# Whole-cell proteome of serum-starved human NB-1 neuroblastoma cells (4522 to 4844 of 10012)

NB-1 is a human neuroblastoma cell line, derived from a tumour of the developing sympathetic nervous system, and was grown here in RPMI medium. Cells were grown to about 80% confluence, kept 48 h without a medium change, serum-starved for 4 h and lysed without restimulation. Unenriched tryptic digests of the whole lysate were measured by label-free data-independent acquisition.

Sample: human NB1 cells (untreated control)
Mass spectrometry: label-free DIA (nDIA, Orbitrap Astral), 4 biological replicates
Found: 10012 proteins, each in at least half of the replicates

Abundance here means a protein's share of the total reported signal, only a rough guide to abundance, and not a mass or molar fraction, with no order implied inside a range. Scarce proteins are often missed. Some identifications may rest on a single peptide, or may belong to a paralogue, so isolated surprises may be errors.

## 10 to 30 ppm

| Gene name | Protein name |
| --- | --- |
| ABT1 | Activator of basal transcription 1 |
| ACE | Angiotensin-converting enzyme |
| ACSS1 | Acetyl-coenzyme A synthetase 2-like, mitochondrial |
| ACSS2 | Acetyl-coenzyme A synthetase, cytoplasmic |
| ADAM17 | Disintegrin and metalloproteinase domain-containing protein 17 |
| AIFM2 | Ferroptosis suppressor protein 1 |
| AKAP8L | A-kinase anchor protein 8-like |
| ANTXR1 | Anthrax toxin receptor 1 |
| AP4E1 | AP-4 complex subunit epsilon-1 |
| APOL2 | Apolipoprotein L2 |
| ARAP3 | Arf-GAP with Rho-GAP domain, ANK repeat and PH domain-containing protein 3 |
| ARHGEF12 | Rho guanine nucleotide exchange factor 12 |
| AS3MT | Arsenite methyltransferase |
| ASRGL1 | Isoaspartyl peptidase/L-asparaginase |
| ATE1 | Arginyl-tRNA--protein transferase 1 |
| ATG2B | Autophagy-related protein 2 homolog B |
| ATP2B2 | Plasma membrane calcium-transporting ATPase 2 |
| ATXN7L3B | Ataxin-7-like protein 3B |
| AVEN | Cell death regulator Aven |
| BAD | Bcl2-associated agonist of cell death |
| BAK1 | Bcl-2 homologous antagonist/killer |
| BCAP29 | B-cell receptor-associated protein 29 |
| BCKDK | Branched-chain alpha-ketoacid dehydrogenase kinase |
| BOD1 | Biorientation of chromosomes in cell division protein 1 |
| BOLA1 | BolA-like protein 1 |
| BSCL2 | Seipin |
| BTD | Biotinidase |
| BUB1B | Mitotic checkpoint serine/threonine-protein kinase BUB1 beta |
| BUD23 | 18S rRNA (guanine-N(7))-methyltransferase |
| C1orf198 | Uncharacterized protein C1orf198 |
| C6orf47 | Uncharacterized protein C6orf47 |
| CAMK4 | Calcium/calmodulin-dependent protein kinase type IV |
| CAMSAP1 | Calmodulin-regulated spectrin-associated protein 1 |
| CAMSAP3 | Calmodulin-regulated spectrin-associated protein 3 |
| CCDC18 | Coiled-coil domain-containing protein 18 |
| CCDC86 | Coiled-coil domain-containing protein 86 |
| CCDC97 | Coiled-coil domain-containing protein 97 |
| CCNY | Cyclin-Y |
| CD109 | CD109 antigen |
| CD46 | Membrane cofactor protein |
| CD82 | CD82 antigen |
| CDC123 | Translation initiation factor eIF2 assembly protein |
| CDYL | Chromodomain Y-like protein |
| CEL | Bile salt-activated lipase |
| CEP43 | Centrosomal protein 43 |
| CERS6 | Ceramide synthase 6 |
| CFAP298 | Cilia- and flagella-associated protein 298 |
| CHAF1A | Chromatin assembly factor 1 subunit A |
| CHID1 | Chitinase domain-containing protein 1 |
| CNNM4 | Metal transporter CNNM4 |
| CNOT11 | CCR4-NOT transcription complex subunit 11 |
| CNTN1 | Contactin-1 |
| COMMD5 | COMM domain-containing protein 5 |
| COQ6 | Ubiquinone biosynthesis monooxygenase COQ6, mitochondrial |
| COX16 | Cytochrome c oxidase assembly protein COX16 homolog, mitochondrial |
| CRACD | Capping protein-inhibiting regulator of actin dynamics |
| CST3 | Cystatin-C |
| CTDP1 | RNA polymerase II subunit A C-terminal domain phosphatase |
| CTSK | Cathepsin K |
| CUSTOS | Protein CUSTOS |
| CYTH2 | Cytohesin-2 |
| DAP | Death-associated protein 1 |
| DCUN1D4 | DCN1-like protein 4 |
| DDHD2 | Triacylglycerol hydrolase DDHD2 |
| DDX19B | ATP-dependent RNA helicase DDX19B |
| DDX55 | ATP-dependent RNA helicase DDX55 |
| DHRS7B | Dehydrogenase/reductase SDR family member 7B |
| DHX33 | ATP-dependent RNA helicase DHX33 |
| DHX37 | Probable ATP-dependent RNA helicase DHX37 |
| DHX40 | Probable ATP-dependent RNA helicase DHX40 |
| DLGAP5 | Disks large-associated protein 5 |
| DOCK6 | Dedicator of cytokinesis protein 6 |
| DPAGT1 | UDP-N-acetylglucosamine--dolichyl-phosphate N-acetylglucosaminephosphotransferase |
| DPP10 | Inactive dipeptidyl peptidase 10 |
| DUS3L | tRNA-dihydrouridine(47) synthase [NAD(P)(+)]-like |
| EGLN1 | Egl nine homolog 1 |
| EIF2AK4 | eIF-2-alpha kinase GCN2 |
| EIF4ENIF1 | Eukaryotic translation initiation factor 4E transporter |
| ELFN1 | Protein ELFN1 |
| ELOA | Elongin-A |
| ELOVL5 | Very long chain fatty acid elongase 5 |
| ELP6 | Elongator complex protein 6 |
| EMC10 | ER membrane protein complex subunit 10 |
| ENG | Endoglin |
| EOGT | EGF domain-specific O-linked N-acetylglucosamine transferase |
| EPB41L5 | Band 4.1-like protein 5 |
| ERCC1 | DNA excision repair protein ERCC-1 |
| ERCC4 | DNA repair endonuclease XPF |
| ERI3 | ERI1 exoribonuclease 3 |
| EXD2 | Exonuclease 3'-5' domain-containing protein 2 |
| F8A1 | 40-kDa huntingtin-associated protein |
| FADD | FAS-associated death domain protein |
| FHL2 | Four and a half LIM domains protein 2 |
| FITM2 | Acyl-coenzyme A diphosphatase FITM2 |
| FLYWCH2 | FLYWCH family member 2 |
| FYTTD1 | UAP56-interacting factor |
| GALE | UDP-glucose 4-epimerase |
| GALNT14 | Polypeptide N-acetylgalactosaminyltransferase 14 |
| GALNT7 | N-acetylgalactosaminyltransferase 7 |
| GATC | Glutamyl-tRNA(Gln) amidotransferase subunit C, mitochondrial |
| GCFC2 | Intron Large complex component GCFC2 |
| GDAP2 | Ganglioside-induced differentiation-associated protein 2 |
| GDPD1 | Lysophospholipase D GDPD1 |
| GGA3 | ADP-ribosylation factor-binding protein GGA3 |
| GHDC | GH3 domain-containing protein |
| GIT2 | ARF GTPase-activating protein GIT2 |
| GLCCI1 | Glucocorticoid-induced transcript 1 protein |
| GLCE | D-glucuronyl C5-epimerase |
| GOLGA4 | Golgin subfamily A member 4 |
| GON4L | GON-4-like protein |
| GPATCH11 | G patch domain-containing protein 11 |
| GTF2H4 | General transcription factor IIH subunit 4 |
| H2AX | Histone H2AX |
| HAUS6 | HAUS augmin-like complex subunit 6 |
| HDAC5 | Histone deacetylase 5 |
| HECTD3 | E3 ubiquitin-protein ligase HECTD3 |
| HIRIP3 | HIRA-interacting protein 3 |
| HMG20B | SWI/SNF-related matrix-associated actin-dependent regulator of chromatin subfamily E member 1-related |
| HMGCL | Hydroxymethylglutaryl-CoA lyase, mitochondrial |
| HPS6 | BLOC-2 complex member HPS6 |
| HS2ST1 | Heparan sulfate 2-O-sulfotransferase 1 |
| HSDL1 | Inactive hydroxysteroid dehydrogenase-like protein 1 |
| HYCC1 | Hyccin |
| IFT172 | Intraflagellar transport protein 172 homolog |
| IGSF3 | Immunoglobulin superfamily member 3 |
| IKBKB | Inhibitor of nuclear factor kappa-B kinase subunit beta |
| IKBKE | Inhibitor of nuclear factor kappa-B kinase subunit epsilon |
| INPP4A | Inositol polyphosphate-4-phosphatase type I A |
| INTS12 | Integrator complex subunit 12 |
| INTS15 | Integrator complex subunit 15 |
| IQSEC1 | IQ motif and SEC7 domain-containing protein 1 |
| ISCA1 | Iron-sulfur cluster assembly 1 homolog, mitochondrial |
| JUP | Junction plakoglobin |
| KAT7 | Histone acetyltransferase KAT7 |
| KCTD15 | BTB/POZ domain-containing protein KCTD15 |
| KDM3A | Lysine-specific demethylase 3A |
| KIF1C | Kinesin-like protein KIF1C |
| KIFAP3 | Kinesin-associated protein 3 |
| KMT2B | Histone-lysine N-methyltransferase 2B |
| KRT27 | Keratin, type I cytoskeletal 27 |
| KRT73 | Keratin, type II cytoskeletal 73 |
| LDB1 | LIM domain-binding protein 1 |
| LETMD1 | LETM1 domain-containing protein 1 |
| LPCAT4 | Lysophospholipid acyltransferase LPCAT4 |
| LPGAT1 | Acyl-CoA:lysophosphatidylglycerol acyltransferase 1 |
| LPIN1 | Phosphatidate phosphatase LPIN1 |
| LRRC8A | Volume-regulated anion channel subunit LRRC8A |
| LYN | Tyrosine-protein kinase Lyn |
| MAEA | E3 ubiquitin-protein transferase MAEA |
| MAN1B1 | Endoplasmic reticulum mannosyl-oligosaccharide 1,2-alpha-mannosidase |
| MANEAL | Glycoprotein endo-alpha-1,2-mannosidase-like protein |
| MAP7D2 | MAP7 domain-containing protein 2 |
| MAPKAPK3 | MAP kinase-activated protein kinase 3 |
| MARK1 | Serine/threonine-protein kinase MARK1 |
| MCL1 | Induced myeloid leukemia cell differentiation protein Mcl-1 |
| MED16 | Mediator of RNA polymerase II transcription subunit 16 |
| MED25 | Mediator of RNA polymerase II transcription subunit 25 |
| MED30 | Mediator of RNA polymerase II transcription subunit 30 |
| METTL5 | rRNA N(6)-adenosine-methyltransferase METTL5 |
| MGA | MAX gene-associated protein |
| MIA2 | Melanoma inhibitory activity protein 2 |
| MMS22L | Protein MMS22-like |
| MORC3 | MORC family CW-type zinc finger protein 3 |
| MPHOSPH8 | M-phase phosphoprotein 8 |
| MPP2 | MAGUK p55 subfamily member 2 |
| MRPS12 | Small ribosomal subunit protein uS12m |
| MRTFB | Myocardin-related transcription factor B |
| MTFP1 | Mitochondrial fission process protein 1 |
| NAA35 | N-alpha-acetyltransferase 35, NatC auxiliary subunit |
| NAA80 | N-alpha-acetyltransferase 80 |
| NAPB | Beta-soluble NSF attachment protein |
| NCAPG2 | Condensin-2 complex subunit G2 |
| NFIB | Nuclear factor 1 B-type |
| NFIC | Nuclear factor 1 C-type |
| NLE1 | Notchless protein homolog 1 |
| NOB1 | RNA-binding protein NOB1 |
| NSA2 | Ribosome biogenesis protein NSA2 homolog |
| NSMCE3 | Non-structural maintenance of chromosomes element 3 homolog |
| NSUN4 | 5-cytosine rRNA methyltransferase NSUN4 |
| NSUN5 | 28S rRNA (cytosine-C(5))-methyltransferase |
| NUDT15 | Nucleotide triphosphate diphosphatase NUDT15 |
| OPRD1 | Delta-type opioid receptor |
| OPTN | Optineurin |
| OS9 | Protein OS-9 |
| OSBPL5 | Oxysterol-binding protein-related protein 5 |
| OSGEPL1 | tRNA N6-adenosine threonylcarbamoyltransferase, mitochondrial |
| PACS2 | Phosphofurin acidic cluster sorting protein 2 |
| PAIP2 | Polyadenylate-binding protein-interacting protein 2 |
| PARP14 | Protein mono-ADP-ribosyltransferase PARP14 |
| PARP2 | Poly [ADP-ribose] polymerase 2 |
| PCDHB14 | Protocadherin beta-14 |
| PCIF1 | mRNA (2'-O-methyladenosine-N(6)-)-methyltransferase |
| PCSK1N | ProSAAS |
| PDF | Peptide deformylase, mitochondrial |
| PDZD8 | PDZ domain-containing protein 8 |
| PEX1 | Peroxisomal ATPase PEX1 |
| PHC3 | Polyhomeotic-like protein 3 |
| PHF10 | PHD finger protein 10 |
| PI4KB | Phosphatidylinositol 4-kinase beta |
| PIAS2 | E3 SUMO-protein ligase PIAS2 |
| PICK1 | PRKCA-binding protein |
| PINX1 | PIN2/TERF1-interacting telomerase inhibitor 1 |
| PLEKHA5 | Pleckstrin homology domain-containing family A member 5 |
| PLEKHO1 | Pleckstrin homology domain-containing family O member 1 |
| PLPP2 | Phospholipid phosphatase 2 |
| PMS1 | PMS1 protein homolog 1 |
| POLE | DNA polymerase epsilon catalytic subunit A |
| POMGNT2 | Protein O-linked-mannose beta-1,4-N-acetylglucosaminyltransferase 2 |
| PPIC | Peptidyl-prolyl cis-trans isomerase C |
| PPP6R1 | Serine/threonine-protein phosphatase 6 regulatory subunit 1 |
| PTGR2 | Prostaglandin reductase 2 |
| PTGR3 | Prostaglandin reductase 3 |
| PYGL | Glycogen phosphorylase, liver form |
| PYGO2 | Pygopus homolog 2 |
| RAI1 | Retinoic acid-induced protein 1 |
| RALBP1 | RalA-binding protein 1 |
| RBBP6 | E3 ubiquitin-protein ligase RBBP6 |
| RBM19 | Probable RNA-binding protein 19 |
| RBMS1 | RNA-binding motif, single-stranded-interacting protein 1 |
| RBMX2 | RNA-binding motif protein, X-linked 2 |
| REPIN1 | DNA-binding protein REPIN1 |
| RIMOC1 | RAB7A-interacting MON1-CCZ1 complex subunit 1 |
| RIMS3 | Regulating synaptic membrane exocytosis protein 3 |
| RIOK1 | Serine/threonine-protein kinase RIO1 |
| RIPOR1 | Rho family-interacting cell polarization regulator 1 |
| RNASEH2B | Ribonuclease H2 subunit B |
| RNF25 | E3 ubiquitin-protein ligase RNF25 |
| RRM2B | Ribonucleoside-diphosphate reductase subunit M2 B |
| RTL8A | Retrotransposon Gag-like protein 8A |
| SCAF11 | Protein SCAF11 |
| SCG3 | Secretogranin-3 |
| SCYL3 | Protein-associating with the carboxyl-terminal domain of ezrin |
| SDHAF4 | Succinate dehydrogenase assembly factor 4, mitochondrial |
| SDHD | Succinate dehydrogenase [ubiquinone] cytochrome b small subunit, mitochondrial |
| SEMA4C | Semaphorin-4C |
| SEPTIN8 | Septin-8 |
| SETD2 | Histone-lysine N-methyltransferase SETD2 |
| SH3BP5L | SH3 domain-binding protein 5-like |
| SHKBP1 | SH3KBP1-binding protein 1 |
| SIRT2 | NAD-dependent protein deacetylase sirtuin-2 |
| SLC20A1 | Sodium-dependent phosphate transporter 1 |
| SLC25A17 | Peroxisomal membrane protein PMP34 |
| SLC25A19 | Mitochondrial thiamine pyrophosphate carrier |
| SLC25A44 | Solute carrier family 25 member 44 |
| SLC5A6 | Sodium-dependent multivitamin transporter |
| SMARCD3 | SWI/SNF-related matrix-associated actin-dependent regulator of chromatin subfamily D member 3 |
| SMC6 | Structural maintenance of chromosomes protein 6 |
| SMCR8 | Guanine nucleotide exchange protein SMCR8 |
| SMG5 | Nonsense-mediated mRNA decay factor SMG5 |
| SNAP25 | Synaptosomal-associated protein 25 |
| SNX24 | Sorting nexin-24 |
| SNX29 | Sorting nexin-29 |
| SORCS1 | VPS10 domain-containing receptor SorCS1 |
| SPAG1 | Sperm-associated antigen 1 |
| SPAST | Spastin |
| SPRYD7 | SPRY domain-containing protein 7 |
| SRBD1 | S1 RNA-binding domain-containing protein 1 |
| SRCAP | Helicase SRCAP |
| SRR | Serine racemase |
| STK3 | Serine/threonine-protein kinase 3 |
| SURF6 | Surfeit locus protein 6 |
| SYNRG | Synergin gamma |
| SYT11 | Synaptotagmin-11 |
| TANC1 | Protein TANC1 |
| TAOK2 | Serine/threonine-protein kinase TAO2 |
| TASOR2 | Protein TASOR 2 |
| TBC1D1 | TBC1 domain family member 1 |
| TBC1D17 | TBC1 domain family member 17 |
| TBCEL | Tubulin-specific chaperone cofactor E-like protein |
| TCEAL4 | Transcription elongation factor A protein-like 4 |
| TCF12 | Transcription factor 12 |
| TDRKH | Tudor and KH domain-containing protein |
| TGFB1I1 | Transforming growth factor beta-1-induced transcript 1 protein |
| TGS1 | Trimethylguanosine synthase |
| TLR9 | Toll-like receptor 9 |
| TMBIM6 | Bax inhibitor 1 |
| TMEM35A | Novel acetylcholine receptor chaperone |
| TMLHE | Trimethyllysine dioxygenase, mitochondrial |
| TMOD2 | Tropomodulin-2 |
| TNIP1 | TNFAIP3-interacting protein 1 |
| TNRC18 | Trinucleotide repeat-containing gene 18 protein |
| TNS1 | Tensin-1 |
| TOE1 | Target of EGR1 protein 1 |
| TOR3A | Torsin-3A |
| TRAPPC2L | Trafficking protein particle complex subunit 2-like protein |
| TRIM32 | E3 ubiquitin-protein ligase TRIM32 |
| TRIM4 | E3 ubiquitin-protein ligase TRIM4 |
| TSSC4 | U5 small nuclear ribonucleoprotein TSSC4 |
| TTC27 | Tetratricopeptide repeat protein 27 |
| TTC5 | Tetratricopeptide repeat protein 5 |
| TTI1 | TELO2-interacting protein 1 homolog |
| TTL | Tubulin--tyrosine ligase |
| TUBGCP4 | Gamma-tubulin complex component 4 |
| UBAC1 | Ubiquitin-associated domain-containing protein 1 |
| UBB/UBC | Polyubiquitin-B |
| UBE2A | Ubiquitin-conjugating enzyme E2 A |
| UBE2G2 | Ubiquitin-conjugating enzyme E2 G2 |
| UQCC5 | Ubiquinol-cytochrome c reductase complex assembly factor 5 |
| UXT | Protein UXT |
| VEZF1 | Vascular endothelial zinc finger 1 |
| VKORC1 | Vitamin K epoxide reductase complex subunit 1 |
| VPS37C | Vacuolar protein sorting-associated protein 37C |
| VPS50 | Syndetin |
| WARS2 | Tryptophan--tRNA ligase, mitochondrial |
| WDFY1 | WD repeat and FYVE domain-containing protein 1 |
| WDR13 | WD repeat-containing protein 13 |
| WDR37 | WD repeat-containing protein 37 |
| WDR45 | WD repeat domain phosphoinositide-interacting protein 4 |
| WDR76 | WD repeat-containing protein 76 |
| WDR81 | WD repeat-containing protein 81 |
| WWP1 | NEDD4-like E3 ubiquitin-protein ligase WWP1 |
| XIAP | E3 ubiquitin-protein ligase XIAP |
| YEATS4 | YEATS domain-containing protein 4 |
| YJU2 | Splicing factor YJU2 |
| ZBTB10 | Zinc finger and BTB domain-containing protein 10 |
| ZC3H18 | Zinc finger CCCH domain-containing protein 18 |
| ZC3H7A | Zinc finger CCCH domain-containing protein 7A |
| ZDHHC5 | Palmitoyltransferase ZDHHC5 |
| ZFY | Zinc finger Y-chromosomal protein |
| ZNF140 | Zinc finger protein 140 |
| ZNF217 | Zinc finger protein 217 |
| ZNF22 | Zinc finger protein 22 |
| ZNF280C | Zinc finger protein 280C |